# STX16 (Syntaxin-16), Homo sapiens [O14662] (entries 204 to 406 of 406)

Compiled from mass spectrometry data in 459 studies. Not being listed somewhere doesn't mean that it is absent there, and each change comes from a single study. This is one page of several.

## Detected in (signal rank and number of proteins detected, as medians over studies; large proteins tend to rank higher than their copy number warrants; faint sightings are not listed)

- fibroblasts [#3800 of 6200 (2 studies, 3100 to 4500)]
- HEK293 cells [#4100 of 7200 (20 studies, middle half 3600 to 4500)]
- Ishikawa cells [#4000 of 6800 (1 study)]
- embryonic stem cells [#4600 of 9000 (3 studies, 4500 to 4600)]
- THP-1 cells [#3900 of 6300 (2 studies, 3500 to 4200)]
- HaCaT cells [#4600 of 9000 (2 studies)]
- gastric cancer cell lines [#4200 of 7500 (1 study)]
- foreskin fibroblasts [#4600 of 9000 (1 study)]
- Huh7 cells (Homo sapiens with MERS coronavirus) [#4000 of 6900 (1 study)]
- OPM-2 cells [#4400 of 8100 (1 study)]
- CD8+ CAR-T cells [#3900 of 6400 (1 study)]
- iPSC-derived astrocytes [#4000 of 6800 (4 studies, 3300 to 4700)]
- MM6 cells [#3800 of 5900 (1 study)]
- LPS141 cells [#4500 of 8200 (1 study)]
- prostate cancer cells [#4500 of 8400 (2 studies, 4000 to 5000)]
- mobilized peripheral blood CD34+ cells [#4500 of 8300 (1 study)]
- MDA-MB-468 cells [#4400 of 8200 (2 studies, 3600 to 5300)]
- aortic endothelial cells [#4600 of 8600 (1 study)]
- SW480 cells [#4400 of 7900 (5 studies, 3900 to 5300)]
- embryoid bodies [#4700 of 9000 (1 study)]
- Jurkat cells [#4300 of 7500 (6 studies, 4000 to 5600)]
- HEK293T cells (Homo sapiens with Severe acute respiratory syndrome coronavirus 2) [#3600 of 5200 (1 study)]
- HUVEC [#4600 of 8500 (3 studies, 2600 to 4900)]
- frontal cortex [#3500 of 5100 (2 studies, 2300 to 4800)]
- peripheral blood AML blasts [#3700 of 5500 (1 study)]
- Caco-2 cells (Homo sapiens with Severe acute respiratory syndrome coronavirus 2) [#3900 of 6100 (2 studies, 3400 to 4400)]
- BT-549 cells [#4200 of 7200 (2 studies, 4000 to 4500)]
- A375R cells [#3700 of 5600 (1 study)]
- RKO cells [#4100 of 6600 (2 studies, 3800 to 4400)]
- skin tumor [#4000 of 6500 (1 study)]
- cultured cancer cells [#4600 of 8300 (1 study)]
- HL-60 cells [#3800 of 5900 (1 study)]
- bone marrow mesenchymal stromal cells [#3800 of 5800 (1 study)]
- JeKo-1 cells [#3700 of 5500 (1 study)]
- Mono-Mac-6 cells [#3900 of 6000 (1 study)]
- MFM223 and MDA-MB-231 cells [#4200 of 6900 (1 study)]
- stem cell-derived cerebral organoids [#3700 of 5600 (1 study)]
- Ewing sarcoma xenograft tumors (Homo sapiens with Mus musculus) [#3800 of 5600 (1 study)]
- EA.hy926 cells [#4500 of 7900 (2 studies)]
- BE(2)-C cells [#4400 of 7400 (1 study)]
- AMO-1 cells [#3700 of 5300 (1 study)]
- Flp-In T-REx 293 cells [#4600 of 8300 (1 study)]
- MV4-11 cells [#4400 of 7400 (3 studies, 4300 to 4600)]
- LP-1 cells [#4600 of 8100 (1 study)]
- JJN-3 cells [#4700 of 8400 (1 study)]
- MDA-MB-231 cells [#4100 of 6400 (9 studies, middle half 3400 to 4400)]
- iPSC-derived midbrain progenitor cells [#4200 of 6700 (1 study)]
- VCaP cells [#4300 of 7100 (1 study)]
- organotypic epidermis [#4200 of 6700 (1 study)]
- induced neurons [#4800 of 8700 (2 studies, 3500 to 6200)]
- U251 cells [#4200 of 6600 (2 studies, 3100 to 5300)]
- Huh7 cells (Homo sapiens with SARS coronavirus) [#4200 of 6500 (1 study)]
- liver sinusoidal endothelial cells [#4300 of 6800 (1 study)]
- giant cell tumor of bone cells [#4400 of 7000 (1 study)]
- H1299 cells [#4500 of 7300 (3 studies, 2500 to 5000)]
- trophectoderm-like cells [#4900 of 8600 (1 study)]
- glioblastoma cells [#4900 of 8700 (2 studies, 4400 to 5400)]
- Ramos cells [#4300 of 6700 (2 studies)]
- K029A cells [#4300 of 6600 (1 study)]
- DU145 cells [#4100 of 6000 (1 study)]
- HAP1 cells [#4500 of 7200 (6 studies, 3500 to 5800)]
- midbrain organoids [#4200 of 6300 (1 study)]
- EGI-1 cells [#4000 of 5800 (1 study)]
- myocardium [#4100 of 6000 (1 study)]
- HCT116 cells [#4900 of 8700 (3 studies, 2600 to 7200)]
- Huh7 cells [#4700 of 7800 (6 studies, 4100 to 5700)]
- HEK293T cells [#4500 of 7300 (12 studies, middle half 3800 to 5200)]
- LS1034 cells [#4700 of 7900 (1 study)]
- cardiac endothelial cells [#4900 of 8400 (1 study)]
- kidney tubulointerstitium [#4400 of 6800 (1 study)]
- KM12 cells [#4400 of 6700 (1 study)]
- iPSC-derived macrophages [#5100 of 9100 (1 study)]
- liver endothelial cells [#4900 of 8400 (1 study)]
- HFFF2 cells (Homo sapiens with Human betaherpesvirus 5) [#4500 of 6800 (1 study)]
- ovarian clear cell carcinoma cells [#4200 of 6100 (1 study)]
- A-498 cells [#4700 of 7400 (1 study)]
- MD55A3 cells [#4800 of 7700 (1 study)]
- head and neck squamous cell carcinoma tumor [#5200 of 9200 (1 study)]
- brain endothelial cells [#5000 of 8500 (1 study)]
- lung endothelial cells [#5000 of 8500 (1 study)]
- melanoma [#4700 of 7300 (1 study)]
- HFFF-TERT fibroblasts (Homo sapiens with Human betaherpesvirus 5) [#4600 of 7000 (2 studies, 4100 to 5000)]
- Merkel cell carcinoma xenograft tumor (Homo sapiens with Mus musculus) [#5700 of 11000 (1 study)]
- ovarian tumor [#4400 of 6400 (1 study)]
- H460 cells [#4500 of 6500 (1 study)]
- valve interstitial cells [#4800 of 7600 (1 study)]
- lymphoma cell lines [#5300 of 9100 (1 study)]
- lentoid bodies [#5200 of 8700 (1 study)]
- SW620 cells [#4900 of 7900 (1 study)]
- blood outgrowth endothelial cells [#5100 of 8300 (1 study)]
- hTERT RPE-1 cells [#4900 of 7800 (2 studies, 4700 to 5100)]
- IMR-90 cells [#5100 of 8500 (1 study)]
- U937 cells [#4800 of 7300 (1 study)]
- 1321N1 cells [#5900 of 11000 (1 study)]
- umbilical vein endothelial cells [#4500 of 6500 (1 study)]
- A549 cells [#5100 of 8200 (6 studies, 4400 to 5600)]
- kidney endothelial cells [#5200 of 8500 (1 study)]
- QBI-293 cells [#4800 of 7000 (1 study)]
- HEK293 Flp-In cells [#5300 of 8400 (1 study)]
- iPSC-derived astrocytes (Homo sapiens with JC polyomavirus) [#5000 of 7600 (1 study)]
- colon organoids [#5000 of 7500 (1 study)]
- OCI-Ly1 cells [#5200 of 7900 (1 study)]
- liver metastasis [#4900 of 7000 (1 study)]
- LM2 cells [#5000 of 7400 (1 study)]
- Ewing sarcoma cells [#5000 of 7300 (1 study)]
- iPSC-derived neuronal cells [#5200 of 7600 (1 study)]
- SEM cells [#5600 of 8100 (1 study)]
- SNU-C5 cells (Homo sapiens with Escherichia coli) [#6300 of 9100 (1 study)]
- LS180 cells [#6900 of 11000 (1 study)]
- D283 Med cells [#6600 of 9600 (1 study)]

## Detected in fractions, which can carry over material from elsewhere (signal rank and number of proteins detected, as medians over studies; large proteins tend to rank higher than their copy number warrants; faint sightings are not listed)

- NB-EBC1 cells, plasma membrane [#260 of 5000 (1 study)]
- IMR-5 cells, plasma membrane [#420 of 4500 (1 study)]
- Kelly cells, plasma membrane [#410 of 3400 (1 study)]
- NBL-S cells, plasma membrane [#490 of 4800 (1 study)]
- NGP cells, plasma membrane [#610 of 5500 (1 study)]
- neuroblastoma xenograft, plasma membrane [#610 of 4300 (1 study)]
- rhabdomyosarcoma cells, membranes [#640 of 4500 (1 study)]
- SH-SY5Y cells, plasma membrane [#680 of 4600 (1 study)]
- lung adenocarcinoma cell lines, membranes [#570 of 2200 (1 study)]
- SK-N-BE(2)-C cells, plasma membrane [#900 of 4900 (1 study)]
- K562 cells, lysosomes [#790 of 3700 (1 study)]
- SK-BR-3 cells, membranes [#650 of 2500 (1 study)]
- SK-N-AS cells, plasma membrane [#920 of 4400 (1 study)]
- HEK293 cells, mitochondria [#1400 of 7000 (2 studies, 940 to 1900)]
- NLF cells, plasma membrane [#1200 of 4300 (1 study)]
- A549 cells, late endosomes (Homo sapiens with Influenza A virus) [#1600 of 7200 (1 study)]
- A549 cells, early endosomes (Homo sapiens with Influenza A virus) [#2100 of 7400 (1 study)]

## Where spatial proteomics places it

- Golgi apparatus, including endosome and lysosome [HCC827 cells, MCF7 cells, NCI-H322 cells, U251 cells]

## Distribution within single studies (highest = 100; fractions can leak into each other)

- HCC1419 cells 100, MCF7 cells 79, MDA-MB-157 cells 65, BT-20 cells 48, down to CAL-51 cells 37
- SK-MEL-3 cells 100, A375 cells 82, G-361 cells 69, RPMI-7951 cells 60, down to SH-4 cells 45
- SNU-182 cells 100, SNU-387 cells 51, PLC/PRF/5 cells 35, PH5CH hepatocytes 35, down to Huh7 cells 19
- MCF7 cells 100, NCI-H2030 cells 45, SK-MEL-2 cells 38, NCI-H1975 cells 36, down to Jurkat cells 22
- MCF7 cells 100, LNCaP cells 36, RKO cells 27, GAMG cells 24, down to A549 cells 2
- SNU-182 cells 100, SNU-387 cells 50, PLC/PRF/5 cells 35, PH5CH cells 34, down to Huh7 cells 19

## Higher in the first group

- human 1BR3-hTERT immortalized fibroblasts | 6 Gy irradiation (48 h) vs untreated, in PBRM1 knockout cells | 1.4× (n=2)
- human A549 lung adenocarcinoma cells | bleomycin (60 ug/mL, 72 h) vs DMSO control | 1.6× (n=5)
- chromatin fraction of human BLaER1 cells | 24 h after induction vs uninduced, both DMSO vehicle | 2.1× (n=3)
- 10-week cortical organoids differentiated from human induced pluripotent stem cells vs human induced pluripotent stem cells (UCLiOO017-A-1 line) | cortical organoids (BrainPhys medium) vs undifferentiated iPSCs | quantified only in BrainPhys organoid (n=3)
- human neural stem cells differentiated in culture for 14 days vs human neural stem cells in culture | 14 days of differentiation (PBS) vs undifferentiated | 1.5× (n=3)
- embryoid bodies differentiated from human HS980 embryonic stem cells vs human HS980 embryonic stem cells | embryoid body differentiation vs undifferentiated stem cells | 1.4× (n=3)
- human GSC456 glioblastoma stem cells | YRDC knockdown vs control knockdown, both in high threonine medium | 1.3× (n=4)
- human HFF-1 foreskin fibroblasts | HCMV infection (72 h) vs mock, in wild-type cells | 1.5× (n=4)
- human HT29 colorectal cancer cells | PHD2 and GSTP1 double knockout vs control | 1.8× (n=3)
- induced hepatocytes differentiated from human iPSCs in culture vs human induced pluripotent stem cells | induced hepatocytes vs iPSCs, both control | 2.5× (n=5)
- human iPSC-derived endothelial cells vs human induced pluripotent stem cells | iPSC-derived endothelial cells (day 21) vs undifferentiated iPSCs | 2× (n=3)
- human induced pluripotent stem cells differentiated into keratinocytes in culture | day 17 of differentiation vs day 0 | 1.7× (n=5)
- human Ff-I01 iPSCs differentiated into hepatocyte-like cells in 2D culture | day 9 of differentiation vs day 0 iPSCs | 1.8× (n=3)
- human Ff-I01 iPSCs differentiated into hepatocyte-like cells in 2D culture | day 11 of differentiation vs day 0 iPSCs | 1.9× (n=3)
- human Ff-I01 iPSCs differentiated into hepatocyte-like cells in 2D culture | day 13 of differentiation vs day 0 iPSCs | 2× (n=3)
- human Ff-I01 iPSCs differentiated into hepatocyte-like cells in 2D culture | day 17 of differentiation vs day 0 iPSCs | 1.6× (n=2)
- liver tissue from patients with hepatocellular carcinoma | hepatocellular carcinoma tumor vs adjacent non-tumor tissue | 2.3× (n=124)
- human LNCaP cells grown in charcoal-stripped serum medium | 10 nM R1881 vs ethanol vehicle | 1.9× (n=3)
- human LUHMES cells differentiated towards neurons in culture | day 15 of differentiation vs day 0, wild type | 3.7× (n=3)
- membrane proteins from human lung adenocarcinoma cell lines | CL1-5 cell line vs CL1-0 cell line | 2× (n=3)
- human MCF10A cells | TGF-β1 (10 days) vs untreated | 1.4× (n=2)
- human MDA-MB-231 triple-negative breast cancer cells | cisplatin-resistant vs cisplatin-sensitive | 1.9× (n=3)
- human MDA-MB-231 triple-negative breast cancer cells | cisplatin-resistant vs cisplatin-sensitive | 1.5× (n=3)
- human MDA-MB-231 breast cancer cells | palbociclib (7 days) vs DMSO, in serum-containing medium | 1.3× (n=2)
- human NCI-H1944 lung adenocarcinoma cells | IFN-γ (48 h) vs no IFN-γ, both with negative control siRNA | 1.5× (n=3)
- human OMM2.5 uveal melanoma cells expressing Cas9 with a doxycycline-inducible CDS2 sgRNA | doxycycline-induced CDS2 knockout vs DMSO vehicle | 1.5× (n=3)
- human PaTu-8902 pancreatic cancer cells | 5 uM brequinar (7 days) vs DMSO | 1.4× (n=3)
- human PaTu-8988T pancreatic cancer cells | 5 uM brequinar (24 h) vs DMSO | 1.3× (n=3)
- human SH-SY5Y neuroblastoma cells | retinoic acid in 10% FBS for 6 days vs undifferentiated | 1.8× (n=3)
- human SH-SY5Y neuroblastoma cells | retinoic acid then retinoic acid plus TPA in 10% FBS for 6 days vs undifferentiated | 2.6× (n=3)
- human SH-SY5Y neuroblastoma cells | retinoic acid then retinoic acid plus TPA in 3% FBS for 6 days vs undifferentiated | 2.2× (n=3)
- human SH-SY5Y neuroblastoma cells | differentiation for 10 days vs undifferentiated, wild type | 1.7× (n=3)
- PMA-differentiated human THP-1 macrophages vs human THP-1 cells | PMA-differentiated M0 macrophages vs undifferentiated THP-1 monocytes | 2.1× (n=3)
- human U937 promonocytic cells | prostratin vs untreated | 1.3× (n=3)

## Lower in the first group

- human A375 melanoma cells | CR-1-31-B (10 nM, 36 h) vs DMSO | 1.9× (n=4)
- BRAF-inhibitor-resistant human A375R melanoma cells selected with PLX4032 | CR-1-31-B (10 nM, 36 h) vs DMSO | 1.7× (n=4)
- human CHLA-25 Ewing sarcoma cells with doxycycline-inducible EWSR1-ERG shRNA | doxycycline-induced EWSR1-ERG knockdown vs untreated | 2.5× (n=3)
- human HCT-116 colon cancer cells | CB039 (24 h) vs DMSO | 1.6× (n=4)
- human HCT116 cells | indisulam (24 h) vs DMSO | 2.3× (n=6)
- human induced pluripotent stem cells 201B7 vs human dermal fibroblasts HDF1388 in culture | iPSC 201B7 vs parental dermal fibroblasts | 2.2× (n=3)
- human KOLF2.1J iPSCs differentiated into neurons in culture | day 7 of neuronal differentiation vs undifferentiated iPSCs | 1.5× (n=5)
- chromatin-enriched fraction of human H9 naive pluripotent stem cells | DNMT3L knockout vs wild type | 1.6× (n=3)
- human PSN1 pancreatic cancer cells | JNJ-64619178 plus indisulam (96 h) vs DMSO | 1.6× (n=8)
- human RD embryonal rhabdomyosarcoma cells | STAU1 knockdown vs control | 1.8× (n=3)
- human ReNcell neural stem cells differentiated into neurons | day 18 vs day 0 of neuronal induction, 3D culture | 1.7× (n=2)
- human U-2 OS osteosarcoma cells | CPSF6 knockdown vs non-silencing control, both at 32 °C | 1.5× (n=4)
- chromatin fraction of human U2OS cells | H2O2 (60 min) vs untreated | 1.6× (n=4)

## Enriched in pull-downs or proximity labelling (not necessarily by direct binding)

- anti-FLAG pull-downs from human HEK293 cells | FLAG-ACAD11 pull-down vs empty vector control pull-down | 8.4× (n=5)
- streptavidin pull-downs from human Flp-In T-REx HEK293 cells expressing BirA* fusion proteins, treated with tetracycline and biotin | EPHB6-BirA*-FLAG pull-down vs YFP-BirA*-FLAG control | 7.3× (n=3)
- GFP-Trap pull-downs from human HEK293 cells overexpressing EGFP-tagged constructs | EGFP-MAST1 truncation mast27 pull-down vs EGFP alone | quantified only in MAST1 trunc 27 (n=3)
- GFP-Trap pull-downs from human HEK293 cells overexpressing EGFP-tagged constructs | EGFP-MAST1 truncation mast116 pull-down vs EGFP alone | quantified only in MAST1 trunc 116 (n=3)
- GFP-Trap pull-downs from human HEK293 cells overexpressing EGFP-tagged constructs | EGFP-MAST1 truncation mast168 pull-down vs EGFP alone | quantified only in MAST1 trunc 168 (n=3)
- streptavidin pull-downs of biotinylated proteins from human HEK293T cells | APEX2-HspB2 with equimolar HspB3 vs APEX2-NLS control | quantified only in HspB2 + HspB3 equimolar (n=2)
- Af1521 macrodomain pull-downs from human HEK293T cells expressing YFP-PARP14 vs empty control-bead pull-downs from human HEK293T cells expressing YFP-PARP14 | Af1521 beads vs empty beads, with wild-type PARP14 expressed | quantified only in WT Af1521 (n=5, technical repeats)
- Af1521 macrodomain pull-downs from human HEK293T cells expressing YFP-PARP14 vs empty control-bead pull-downs from human HEK293T cells expressing YFP-PARP14 | Af1521 beads vs empty beads, with macrodomain 1 mutant PARP14 expressed | quantified only in MD1 Af1521 (n=5, technical repeats)
- streptavidin pull-downs from human HEK293 T-REx cells expressing BirA*-FLAG fusions, induced with tetracycline and treated with biotin | EPHA2-BirA*-FLAG BioID vs YFP-BirA*-FLAG control | 10× (n=3)
- anti-GFP pull-downs from human MCF-7 cells overexpressing GFP-tagged proteins vs anti-GFP pull-downs from human MCF-7 cells overexpressing GFP | GFP-TSPN6 pull-down vs GFP alone | quantified only in GFP-TSPN6 (n=4)
- BAR pull-downs from human MCF7 cells | ERα BAR vs no-primary-antibody control | 4× (n=3)
- anti-galectin-9 immunoprecipitates from human monocyte-derived dendritic cells vs anti-IgG isotype control immunoprecipitates from human monocyte-derived dendritic cells | galectin-9 IP vs isotype IgG IP | quantified only in Gal9 IP (n=3)
- streptavidin pull-downs of biotinylated proteins from human umbilical vein endothelial cells (HUVEC) | Rab27a-APEX2 pull-down vs NES-APEX2 pull-down | 6.1× (n=3)
- streptavidin pull-downs of biotinylated proteins from human umbilical vein endothelial cells (HUVEC) | Rab3b-APEX2 pull-down vs NES-APEX2 pull-down | 3× (n=3)

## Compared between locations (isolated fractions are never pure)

- Homo sapiens CD4+ T cells | membrane/organelle fraction vs cytosol, resting cells | 3.8× higher (n=3)
- Homo sapiens | HUVECs vs iPSCs | 1.6× higher (n=3)
- Homo sapiens | whole adipose tissue vs stromal vascular fraction | 1.8× higher (n=7)

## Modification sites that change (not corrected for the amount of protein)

- S246 phosphorylation (O14662): human HepG2 cells | 10% serum (10 min) vs untreated | 1.9× higher (n=4)
- S246 phosphorylation (O14662): human ML-1 cells | 10% serum (10 min) vs untreated | 1.9× higher (n=4)
- S41 phosphorylation (O14662): human ML-1 cells | 10% serum (10 min) vs untreated | 2.4× lower (n=4)
- S61 phosphorylation (O14662): human cardiac myocytes (HCM) in culture | 10% serum (10 min) vs untreated | 2.9× lower (n=4)
- T3 and/or T7 phosphorylation (O14662): human pancreatic islets from an organ donor | GLP-1 (100 nM) vs buffer with 10 mM glucose | 6.3× lower (n=4)